**Sus scrofa CCPG1 (Cell cycle progression 1)**

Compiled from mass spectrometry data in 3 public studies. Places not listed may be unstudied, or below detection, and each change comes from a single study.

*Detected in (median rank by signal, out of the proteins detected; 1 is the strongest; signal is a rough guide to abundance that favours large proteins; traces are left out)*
- granulosa cells  rank 750 of 4300 (1 study)
- anterior pituitary cells  rank 2500 of 6400 (1 study)
- pancreas  rank 3900 of 6000 (1 study)